**Saccharomyces cerevisiae CSR1 – Phosphatidylinositol transfer protein CSR1 [Q06705]**

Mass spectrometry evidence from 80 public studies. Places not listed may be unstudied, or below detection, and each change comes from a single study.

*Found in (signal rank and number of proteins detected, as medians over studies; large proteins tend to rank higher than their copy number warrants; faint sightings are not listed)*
  cultured cells — #930 of 3200 (70 studies, middle half 770 to 1100)
  colonies — #1400 of 2500 (1 study)
  meiotic cells — #1700 of 2600 (1 study)

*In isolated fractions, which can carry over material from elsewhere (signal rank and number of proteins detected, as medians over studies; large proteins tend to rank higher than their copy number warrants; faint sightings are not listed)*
  cultured cells, 12,000 g pellet — #330 of 3600 (1 study)
  cultured cells, 24,000 g pellet — #330 of 3400 (1 study)
  cultured cells, crude membranes — #380 of 3500 (1 study)
  cultured cells, 6,000 g pellet — #580 of 4000 (1 study)
  cultured cells, vacuoles — #420 of 2000 (2 studies, 330 to 510)
  cultured cells, 78,000 g pellet — #530 of 2800 (1 study)
  cultured cells, insoluble fraction — #770 of 3200 (2 studies, 700 to 840)
  cultured cells, mitochondria — #750 of 2700 (2 studies, 730 to 760)
  cultured cells, nucleus — #850 of 3400 (1 study)
  cultured cells, carbonate-washed membranes — #780 of 2900 (1 study)
  cultured cells, 3,000 g pellet — #1000 of 3900 (1 study)
  cultured cells, 1,000 g pellet — #1100 of 3900 (1 study)
  cultured cells, chromatin — #1300 of 4600 (1 study)

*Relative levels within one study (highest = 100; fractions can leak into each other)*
  fractions of cultured cells: crude membranes 100, whole 61, carbonate-washed membranes 55, ER membranes, Rtn1 immunoisolation 38
  fractions of cultured cells: 12,000 g pellet 100, 24,000 g pellet 93, 6,000 g pellet 69, 78,000 g pellet 42, down to cytosol 14

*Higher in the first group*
  Saccharomyces cerevisiae chemostat cultures at dilution rate 0.2 per hour | nitrogen limitation (C/N 50) vs carbon limitation | 1.7× (n=2)
  Saccharomyces cerevisiae cells | 37 °C for 60 min vs 25 °C, Hsf1-depleted Msn2/4-deleted cells | 1.5× (n=3)
  Saccharomyces cerevisiae cells | Hsf1 depletion with Msn2/Msn4 deletion vs wild type, at 37 °C for 60 min | 1.9× (n=3)

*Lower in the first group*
  soluble fraction of Saccharomyces cerevisiae cultures | 46 °C for 30 min vs 25 °C | 4.5× (n=3)
  Saccharomyces cerevisiae cells | 42 °C for 60 min vs 25 °C, Hsf1-depleted Msn2/4-deleted cells | 1.9× (n=3)
  Saccharomyces cerevisiae cells | Hsf1 depletion with Msn2/Msn4 deletion vs wild type, at 42 °C for 60 min | 2.2× (n=3)
  diploid SK1 budding yeast cells | ndt80 deletion vs wild type, both at 10 h in sporulation medium | 1.6× (n=3)

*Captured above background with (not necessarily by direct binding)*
  anti-FLAG pull-downs from Saccharomyces cerevisiae cells | Taf2-Flag pull-down vs untagged strain | 3.9× (n=3)

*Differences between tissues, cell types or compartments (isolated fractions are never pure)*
  Saccharomyces cerevisiae cells expressing Elo3 bait grown in SCD complete medium | Elo3-isolated ER membranes vs whole cell lysate | 1.6× lower (n=3)
  Saccharomyces cerevisiae cells expressing Rtn1 bait grown in SCD complete medium | Rtn1-isolated ER membranes vs whole cell lysate | 1.5× lower (n=3)